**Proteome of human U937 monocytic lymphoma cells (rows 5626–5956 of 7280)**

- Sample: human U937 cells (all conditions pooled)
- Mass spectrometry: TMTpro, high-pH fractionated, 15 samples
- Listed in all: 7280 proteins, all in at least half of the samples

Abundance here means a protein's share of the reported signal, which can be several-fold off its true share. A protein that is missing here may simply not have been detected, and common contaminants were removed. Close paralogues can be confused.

symbol	accession	description	share (ppm)
WASHC2A	Q641Q2	WASH complex subunit 2A	20
TYSND1	Q2T9J0	Peroxisomal leader peptide-processing protease	20
SGO1	Q5FBB7	Shugoshin 1	20
GTPBP6	O43824	Putative GTP-binding protein 6	20
LATS1	O95835	Serine/threonine-protein kinase LATS1	20
EIF4EBP1	Q13541	Eukaryotic translation initiation factor 4E-binding protein 1	20
MTERF4	Q7Z6M4	Transcription termination factor 4, mitochondrial	20
IRS2	Q9Y4H2	Insulin receptor substrate 2	20
SLC38A2	Q96QD8	Sodium-coupled neutral amino acid symporter 2	20
ERCC8	Q13216	DNA excision repair protein ERCC-8	20
DCAF12	Q5T6F0	DDB1- and CUL4-associated factor 12	20
SRR	Q9GZT4	Serine racemase	20
POLL	Q9UGP5	DNA polymerase lambda	20
ANO10	Q9NW15	Anoctamin-10	20
UBXN8	O00124	UBX domain-containing protein 8	19
SCRN3	Q0VDG4	Secernin-3	19
MAN2A2	P49641	Alpha-mannosidase 2x	19
CHSY1	Q86X52	Chondroitin sulfate synthase 1	19
GANC	Q8TET4	Neutral alpha-glucosidase C	19
MCL1	Q07820	Induced myeloid leukemia cell differentiation protein Mcl-1	19
VMA12	Q8N511	Vacuolar ATPase assembly protein VMA12	19
ATPAF2	Q8N5M1	ATP synthase mitochondrial F1 complex assembly factor 2	19
KHNYN	O15037	Protein KHNYN	19
COQ3	Q9NZJ6	Ubiquinone biosynthesis O-methyltransferase, mitochondrial	19
RFXAP	O00287	Regulatory factor X-associated protein	19
TAPBPL	Q9BX59	Tapasin-related protein	19
ABI2	Q9NYB9	Abl interactor 2	19
F8A1	P23610	40-kDa huntingtin-associated protein	19
TMEM115	Q12893	Transmembrane protein 115	19
PACSIN3	Q9UKS6	Protein kinase C and casein kinase substrate in neurons protein 3	19
CUL9	Q8IWT3	Cullin-9	19
CMTM6	Q9NX76	CKLF-like MARVEL transmembrane domain-containing protein 6	19
UNG	P13051	Uracil-DNA glycosylase	19
MTNAP1	Q9BSJ5	Mitochondrial nucleoid-associated protein 1	19
ANAPC10	Q9UM13	Anaphase-promoting complex subunit 10	19
ZDHHC20	Q5W0Z9	Palmitoyltransferase ZDHHC20	19
ANGEL1	Q9UNK9	Protein angel homolog 1	19
NAA20	P61599	N-alpha-acetyltransferase 20	19
DENND1C	Q8IV53	DENN domain-containing protein 1C	19
PITPNC1	Q9UKF7	Cytoplasmic phosphatidylinositol transfer protein 1	19
EVI5L	Q96CN4	EVI5-like protein	19
UBE2C	O00762	Ubiquitin-conjugating enzyme E2 C	19
PHF21A	Q96BD5	PHD finger protein 21A	19
TRAPPC2L	Q9UL33	Trafficking protein particle complex subunit 2-like protein	19
TEFM	Q96QE5	Transcription elongation factor, mitochondrial	19
NSUN4	Q96CB9	5-cytosine rRNA methyltransferase NSUN4	19
RASA4B	C9J798	Ras GTPase-activating protein 4B	19
NFYB	P25208	Nuclear transcription factor Y subunit beta	19
PKMYT1	Q99640	Membrane-associated tyrosine- and threonine-specific cdc2-inhibitory kinase	19
MT1L	Q93083	Metallothionein-1L	19
USF2	Q15853	Upstream stimulatory factor 2	19
PDRG1	Q9NUG6	p53 and DNA damage-regulated protein 1	19
ALDH1L2	Q3SY69	Mitochondrial 10-formyltetrahydrofolate dehydrogenase	19
PPP2CB	P62714	Serine/threonine-protein phosphatase 2A catalytic subunit beta isoform	19
KLF13	Q9Y2Y9	Krueppel-like factor 13	19
UPP1	Q16831	Uridine phosphorylase 1	19
FAM20B	O75063	Glycosaminoglycan xylosylkinase	19
B3GLCT	Q6Y288	Beta-1,3-glucosyltransferase	19
GLCCI1	Q86VQ1	Glucocorticoid-induced transcript 1 protein	19
SLC66A2	Q8N2U9	Solute carrier family 66 member 2	19
TMEM237	Q96Q45	Transmembrane protein 237	19
EEF1AKMT4	P0DPD7	EEF1A lysine methyltransferase 4	19
DPEP1	P16444	Dipeptidase 1	19
KBTBD8	Q8NFY9	Kelch repeat and BTB domain-containing protein 8	19
CEP85L	Q5SZL2	Centrosomal protein of 85 kDa-like	19
EAF2	Q96CJ1	ELL-associated factor 2	19
CEP120	Q8N960	Centrosomal protein of 120 kDa	19
DIS3L	Q8TF46	DIS3-like exonuclease 1	19
RHBDF2	Q6PJF5	Inactive rhomboid protein 2	19
RBBP8	Q99708	DNA endonuclease RBBP8	19
PPFIA3	O75145	Liprin-alpha-3	19
COMMD2	Q86X83	COMM domain-containing protein 2	19
PEX16	Q9Y5Y5	Peroxisomal membrane protein PEX16	19
RRN3	Q9NYV6	RNA polymerase I-specific transcription initiation factor RRN3	19
PPIP5K1	Q6PFW1	Inositol hexakisphosphate and diphosphoinositol-pentakisphosphate kinase 1	19
TFDP1	Q14186	Transcription factor Dp-1	19
EAF1	Q96JC9	ELL-associated factor 1	19
SSBP4	Q9BWG4	Single-stranded DNA-binding protein 4	19
MBP	P02686	Myelin basic protein	19
SHPK	Q9UHJ6	Sedoheptulokinase	19
MGMT	P16455	Methylated-DNA--protein-cysteine methyltransferase	19
WRAP73	Q9P2S5	WD repeat-containing protein WRAP73	19
PRR3	P79522	Proline-rich protein 3	19
NBDY	A0A0U1RRE5	Negative regulator of P-body association	19
DIPK2A	Q8NDZ4	Divergent protein kinase domain 2A	19
NCBP2AS2	Q69YL0	Protein NCBP2AS2	19
RABIF	P47224	Guanine nucleotide exchange factor MSS4	19
PYCR3	Q53H96	Pyrroline-5-carboxylate reductase 3	19
PRELID1	Q9Y255	PRELI domain-containing protein 1, mitochondrial	18
PDK1	Q15118	[Pyruvate dehydrogenase (acetyl-transferring)] kinase isozyme 1, mitochondrial	18
CDC42EP3	Q9UKI2	Cdc42 effector protein 3	18
NOCT	Q9UK39	Nocturnin	18
TRAPPC2B	P0DI82	Trafficking protein particle complex subunit 2B	18
ASPM	Q8IZT6	Abnormal spindle-like microcephaly-associated protein	18
CCDC77	Q9BR77	Coiled-coil domain-containing protein 77	18
BRPF3	Q9ULD4	Bromodomain and PHD finger-containing protein 3	18
CD82	P27701	CD82 antigen	18
LLPH	Q9BRT6	Protein LLP homolog	18
ARHGAP21	Q5T5U3	Rho GTPase-activating protein 21	18
KCMF1	Q9P0J7	E3 ubiquitin-protein ligase KCMF1	18
KLHDC3	Q9BQ90	Kelch domain-containing protein 3	18
DGAT1	O75907	Diacylglycerol O-acyltransferase 1	18
CNNM4	Q6P4Q7	Metal transporter CNNM4	18
ENOX2	Q16206	Ecto-NOX disulfide-thiol exchanger 2	18
SLC25A30	Q5SVS4	Kidney mitochondrial carrier protein 1	18
DCTN5	Q9BTE1	Dynactin subunit 5	18
DNAJC6	O75061	Auxilin	18
WEE1	P30291	Wee1-like protein kinase	18
TSHZ1	Q6ZSZ6	Teashirt homolog 1	18
DAG1	Q14118	Dystroglycan 1	18
RALYL	Q86SE5	RNA-binding Raly-like protein	18
HDDC3	Q8N4P3	Guanosine-3',5'-bis(diphosphate) 3'-pyrophosphohydrolase MESH1	18
ATRIP	Q8WXE1	ATR-interacting protein	18
JAK2	O60674	Tyrosine-protein kinase JAK2	18
SUV39H2	Q9H5I1	Histone-lysine N-methyltransferase SUV39H2	18
GPSM3	Q9Y4H4	G-protein-signaling modulator 3	18
NEIL2	Q969S2	Endonuclease 8-like 2	18
UBE2D1	P51668	Ubiquitin-conjugating enzyme E2 D1	18
PBXIP1	Q96AQ6	Pre-B-cell leukemia transcription factor-interacting protein 1	18
TPRKB	Q9Y3C4	EKC/KEOPS complex subunit TPRKB	18
WDTC1	Q8N5D0	WD and tetratricopeptide repeats protein 1	18
MTFR1L	Q9H019	Mitochondrial fission regulator 1-like	18
SENP2	Q9HC62	Sentrin-specific protease 2	18
WASHC2C	Q9Y4E1	WASH complex subunit 2C	18
RNF121	Q9H920	E3 ubiquitin ligase RNF121	18
OPA3	Q9H6K4	Optic atrophy 3 protein	18
RNF8	O76064	E3 ubiquitin-protein ligase RNF8	18
FKBPL	Q9UIM3	FK506-binding protein-like	18
PRMT9	Q6P2P2	Protein arginine N-methyltransferase 9	18
POC1A	Q8NBT0	POC1 centriolar protein homolog A	18
OMA1	Q96E52	Metalloendopeptidase OMA1, mitochondrial	18
APOBEC3G	Q9HC16	DNA dC->dU-editing enzyme APOBEC-3G	18
DHRS3	O75911	Short-chain dehydrogenase/reductase 3	18
TRMT5	Q32P41	tRNA (guanine(37)-N(1))-methyltransferase	18
AP1AR	Q63HQ0	AP-1 complex-associated regulatory protein	18
PNPLA8	Q9NP80	Calcium-independent phospholipase A2-gamma	18
USP40	Q9NVE5	Ubiquitin carboxyl-terminal hydrolase 40	18
MGRN1	O60291	E3 ubiquitin-protein ligase MGRN1	18
KAT5	Q92993	Histone acetyltransferase KAT5	18
SDCCAG8	Q86SQ7	Serologically defined colon cancer antigen 8	18
ENDOG	Q14249	Endonuclease G, mitochondrial	18
TYW3	Q6IPR3	tRNA wybutosine-synthesizing protein 3 homolog	18
RAB22A	Q9UL26	Ras-related protein Rab-22A	18
ZNF460	Q14592	Zinc finger protein 460	18
JTB	O76095	Protein JTB	18
SLC39A8	Q9C0K1	Metal cation symporter ZIP8	18
SLC39A14	Q15043	Metal cation symporter ZIP14	18
HDAC7	Q8WUI4	Histone deacetylase 7	18
RHBDD2	Q6NTF9	Rhomboid domain-containing protein 2	18
NAF1	Q96HR8	H/ACA ribonucleoprotein complex non-core subunit NAF1	18
PPP1R14C	Q8TAE6	Protein phosphatase 1 regulatory subunit 14C	18
PTS	Q03393	6-pyruvoyl tetrahydrobiopterin synthase	18
SPINT1	O43278	Kunitz-type protease inhibitor 1	18
GGNBP2	Q9H3C7	Gametogenetin-binding protein 2	18
TEPSIN	Q96N21	AP-4 complex accessory subunit Tepsin	18
KIF3B	O15066	Kinesin-like protein KIF3B	18
ATG4C	Q96DT6	Cysteine protease ATG4C	18
TTC9	Q92623	Tetratricopeptide repeat protein 9A	18
MRPL34	Q9BQ48	Large ribosomal subunit protein bL34m	18
OXSM	Q9NWU1	3-oxoacyl-[acyl-carrier-protein] synthase, mitochondrial	18
FBXO3	Q9UK99	F-box only protein 3	18
SNX4	O95219	Sorting nexin-4	18
IFT25	Q9Y547	Intraflagellar transport protein 25 homolog	18
XYLB	O75191	Xylulose kinase	18
UBE2A	P49459	Ubiquitin-conjugating enzyme E2 A	18
NHSL2	Q5HYW2	NHS-like protein 2	18
UNC5C	O95185	Netrin receptor UNC5C	18
ATG9A	Q7Z3C6	Autophagy-related protein 9A	18
PDSS1	Q5T2R2	All trans-polyprenyl-diphosphate synthase PDSS1	18
BCL2L12	Q9HB09	Bcl-2-like protein 12	18
RUNX3	Q13761	Runt-related transcription factor 3	18
IL17RA	Q96F46	Interleukin-17 receptor A	18
MTFR1	Q15390	Mitochondrial fission regulator 1	18
SMIM24	O75264	Small integral membrane protein 24	18
ZNF770	Q6IQ21	Zinc finger protein 770	17
CHKA	P35790	Choline kinase alpha	17
TNFAIP8L1	Q8WVP5	Tumor necrosis factor alpha-induced protein 8-like protein 1	17
NOP10	Q9NPE3	H/ACA ribonucleoprotein complex subunit 3	17
UPRT	Q96BW1	Uracil phosphoribosyltransferase homolog	17
STMN3	Q9NZ72	Stathmin-3	17
ZBTB17	Q13105	Zinc finger and BTB domain-containing protein 17	17
SENP7	Q9BQF6	Sentrin-specific protease 7	17
NFATC3	Q12968	Nuclear factor of activated T-cells, cytoplasmic 3	17
OSBPL7	Q9BZF2	Oxysterol-binding protein-related protein 7	17
STK11IP	Q8N1F8	Serine/threonine-protein kinase 11-interacting protein	17
WDR59	Q6PJI9	GATOR2 complex protein WDR59	17
MSRB3	Q8IXL7	Methionine-R-sulfoxide reductase B3	17
COA1	Q9GZY4	Cytochrome c oxidase assembly factor 1 homolog	17
LRP8	Q14114	Low-density lipoprotein receptor-related protein 8	17
CREB1	P16220	Cyclic AMP-responsive element-binding protein 1	17
CRTC2	Q53ET0	CREB-regulated transcription coactivator 2	17
EIF2AK1	Q9BQI3	Eukaryotic translation initiation factor 2-alpha kinase 1	17
PTAR1	Q7Z6K3	Protein prenyltransferase alpha subunit repeat-containing protein 1	17
BOLA3	Q53S33	BolA-like protein 3	17
KCTD9	Q7L273	BTB/POZ domain-containing protein KCTD9	17
TOR1B	O14657	Torsin-1B	17
METTL17	Q9H7H0	Ribosome assembly protein METTL17, mitochondrial	17
MED19	A0JLT2	Mediator of RNA polymerase II transcription subunit 19	17
CNOT6L	Q96LI5	CCR4-NOT transcription complex subunit 6-like	17
CST3	P01034	Cystatin-C	17
GFER	P55789	FAD-linked sulfhydryl oxidase ALR	17
LAMTOR5	O43504	Ragulator complex protein LAMTOR5	17
OIP5	O43482	Protein Mis18-beta	17
TADA1	Q96BN2	Transcriptional adapter 1	17
TSR2	Q969E8	Pre-rRNA-processing protein TSR2 homolog	17
CCDC167	Q9P0B6	Coiled-coil domain-containing protein 167	17
SARAF	Q96BY9	Store-operated calcium entry-associated regulatory factor	17
SELENOT	P62341	Thioredoxin reductase-like selenoprotein T	17
SLC9A6	Q92581	Sodium/hydrogen exchanger 6	17
TAF1C	Q15572	TATA box-binding protein-associated factor RNA polymerase I subunit C	17
CNPY4	Q8N129	Protein canopy homolog 4	17
FKBP14	Q9NWM8	Peptidyl-prolyl cis-trans isomerase FKBP14	17
RFX2	P48378	DNA-binding protein RFX2	17
JAGN1	Q8N5M9	Protein jagunal homolog 1	17
PIGU	Q9H490	GPI-anchor transamidase component PIGU	17
H2BC14	Q99879	Histone H2B type 1-M	17
CEP290	O15078	Centrosomal protein of 290 kDa	17
SMIM20	Q8N5G0	Small integral membrane protein 20	17
BLOC1S5	Q8TDH9	Biogenesis of lysosome-related organelles complex 1 subunit 5	17
KAT2A	Q92830	Histone acetyltransferase KAT2A	17
HEMK2	Q9Y5N5	Methyltransferase HEMK2	17
SCNM1	Q9BWG6	Sodium channel modifier 1	17
RPGR	Q92834	X-linked retinitis pigmentosa GTPase regulator	17
PCBP3	P57721	Poly(rC)-binding protein 3	17
IL1RN	P18510	Interleukin-1 receptor antagonist protein	17
RBBP9	O75884	Serine hydrolase RBBP9	17
KIF1C	O43896	Kinesin-like protein KIF1C	17
ALG6	Q9Y672	Dolichyl pyrophosphate Man9GlcNAc2 alpha-1,3-glucosyltransferase	17
SESTD1	Q86VW0	SEC14 domain and spectrin repeat-containing protein 1	17
ATP8A1	Q9Y2Q0	Phospholipid-transporting ATPase IA	17
TSPAN3	O60637	Tetraspanin-3	17
MYO9A	B2RTY4	Unconventional myosin-IXa	17
MRPL43	Q8N983	Large ribosomal subunit protein mL43	17
PYGO2	Q9BRQ0	Pygopus homolog 2	17
SLC23A2	Q9UGH3	Solute carrier family 23 member 2	17
SEMA4D	Q92854	Semaphorin-4D	17
ITPKB	P27987	Inositol-trisphosphate 3-kinase B	17
ALG10	Q5BKT4	Dol-P-Glc:Glc(2)Man(9)GlcNAc(2)-PP-Dol alpha-1,2-glucosyltransferase	17
SLC52A2	Q9HAB3	Solute carrier family 52, riboflavin transporter, member 2	17
TMLHE	Q9NVH6	Trimethyllysine dioxygenase, mitochondrial	17
IFIT3	O14879	Interferon-induced protein with tetratricopeptide repeats 3	17
ARL11	Q969Q4	ADP-ribosylation factor-like protein 11	17
GNA15	P30679	Guanine nucleotide-binding protein subunit alpha-15	17
GOLT1B	Q9Y3E0	Vesicle transport protein GOT1B	17
CARMIL1	Q5VZK9	F-actin-uncapping protein LRRC16A	17
TBC1D7	Q9P0N9	TBC1 domain family member 7	17
AZI2	Q9H6S1	5-azacytidine-induced protein 2	17
AHCYL2	Q96HN2	Adenosylhomocysteinase 3	17
SLC6A6	P31641	Sodium- and chloride-dependent taurine transporter	16
CLCN7	P51798	H(+)/Cl(-) exchange transporter 7	16
C1orf122	Q6ZSJ8	Uncharacterized protein C1orf122	16
TAF9	Q16594	Transcription initiation factor TFIID subunit 9	16
FMNL2	Q96PY5	Formin-like protein 2	16
CISD3	P0C7P0	CDGSH iron-sulfur domain-containing protein 3, mitochondrial	16
DHDDS	Q86SQ9	Dehydrodolichyl diphosphate synthase complex subunit DHDDS	16
EP300	Q09472	Histone acetyltransferase p300	16
PLIN2	Q99541	Perilipin-2	16
ING2	Q9H160	Inhibitor of growth protein 2	16
OGG1	O15527	N-glycosylase/DNA lyase	16
AGTPBP1	Q9UPW5	Cytosolic carboxypeptidase 1	16
IFIT1	P09914	Antiviral innate immune response effector IFIT1	16
AMPD3	Q01432	AMP deaminase 3	16
PITPNM1	O00562	Membrane-associated phosphatidylinositol transfer protein 1	16
MBIP	Q9NS73	MAP3K12-binding inhibitory protein 1	16
SAPCD2	Q86UD0	Suppressor APC domain-containing protein 2	16
ARHGAP31	Q2M1Z3	Rho GTPase-activating protein 31	16
RASSF4	Q9H2L5	Ras association domain-containing protein 4	16
SLC35A1	P78382	CMP-sialic acid transporter	16
CERS2	Q96G23	Ceramide synthase 2	16
DIP2A	Q14689	Disco-interacting protein 2 homolog A	16
CENPX	A8MT69	Centromere protein X	16
GPR89B	P0CG08	Golgi pH regulator B	16
UEVLD	Q8IX04	Ubiquitin-conjugating enzyme E2 variant 3	16
NUMBL	Q9Y6R0	Numb-like protein	16
MB21D2	Q8IYB1	Nucleotidyltransferase MB21D2	16
PECR	Q9BY49	Peroxisomal trans-2-enoyl-CoA reductase	16
METTL18	O95568	Histidine protein methyltransferase 1 homolog	16
FBXO11	Q86XK2	F-box only protein 11	16
SIK2	Q9H0K1	Serine/threonine-protein kinase SIK2	16
LRR1	Q96L50	Leucine-rich repeat protein 1	16
TATDN3	Q17R31	Deoxyribonuclease TATDN3	16
CYTH4	Q9UIA0	Cytohesin-4	16
MELK	Q14680	Maternal embryonic leucine zipper kinase	16
ZCCHC24	Q8N2G6	Zinc finger CCHC domain-containing protein 24	16
AP3S2	P59780	AP-3 complex subunit sigma-2	16
DCUN1D4	Q92564	DCN1-like protein 4	16
PRKAR2B	P31323	cAMP-dependent protein kinase type II-beta regulatory subunit	16
MRPS24	Q96EL2	Small ribosomal subunit protein uS3m	16
TCEANC2	Q96MN5	Transcription elongation factor A N-terminal and central domain-containing protein 2	16
NGRN	Q9NPE2	Neugrin	16
EIF5A2	Q9GZV4	Eukaryotic translation initiation factor 5A-2	16
CARD19	Q96LW7	Caspase recruitment domain-containing protein 19	16
NOTCH1	P46531	Neurogenic locus notch homolog protein 1	16
PCGF6	Q9BYE7	Polycomb group RING finger protein 6	16
USP37	Q86T82	Ubiquitin carboxyl-terminal hydrolase 37	16
KMT2E	Q8IZD2	Inactive histone-lysine N-methyltransferase 2E	16
NAT1	P18440	Arylamine N-acetyltransferase 1	16
CDC26	Q8NHZ8	Anaphase-promoting complex subunit CDC26	16
TMEM223	A0PJW6	Transmembrane protein 223	16
SIVA1	O15304	Apoptosis regulatory protein Siva	16
MEAK7	Q6P9B6	MTOR-associated protein MEAK7	16
SLC67A1	Q96BI1	Solute carrier family 67 member A1	16
DGCR6L	Q9BY27	Protein DGCR6L	16
IQCJ-SCHIP1	B3KU38	IQCJ-SCHIP1 readthrough transcript protein	16
WDFY3	Q8IZQ1	WD repeat and FYVE domain-containing protein 3	16
SLC29A1	Q99808	Equilibrative nucleoside transporter 1	16
LYL1	P12980	Protein lyl-1	16
PSEN1	P49768	Presenilin-1	16
SPNS1	Q9H2V7	Protein spinster homolog 1	16
BCL9L	Q86UU0	B-cell CLL/lymphoma 9-like protein	16
LYSMD3	Q7Z3D4	LysM and putative peptidoglycan-binding domain-containing protein 3	16
RFX7	Q2KHR2	DNA-binding protein RFX7	16
ITFG2	Q969R8	KICSTOR complex protein ITFG2	16
TEC	P42680	Tyrosine-protein kinase Tec	16
SMARCAL1	Q9NZC9	SWI/SNF-related matrix-associated actin-dependent regulator of chromatin subfamily A-like protein 1	16
ZFP2	Q6ZN57	Zinc finger protein ZFP2	16
SH3BP5L	Q7L8J4	SH3 domain-binding protein 5-like	16
SLC44A1	Q8WWI5	Choline transporter-like protein 1	16
FBXL20	Q96IG2	F-box/LRR-repeat protein 20	16
HACD2	Q6Y1H2	Very-long-chain (3R)-3-hydroxyacyl-CoA dehydratase 2	16
BRMS1	Q9HCU9	Breast cancer metastasis-suppressor 1	16
OTUD5	Q96G74	OTU domain-containing protein 5	16
CENPT	Q96BT3	Centromere protein T	16
LSM5	Q9Y4Y9	U6 snRNA-associated Sm-like protein LSm5	16
TUBGCP5	Q96RT8	Gamma-tubulin complex component 5	16
RBM38	Q9H0Z9	RNA-binding protein 38	16
AP5M1	Q9H0R1	AP-5 complex subunit mu-1	16
NCKIPSD	Q9NZQ3	NCK-interacting protein with SH3 domain	16
RASSF1	Q9NS23	Ras association domain-containing protein 1	16
ZBTB24	O43167	Zinc finger and BTB domain-containing protein 24	16
C16orf87	Q6PH81	UPF0547 protein C16orf87	16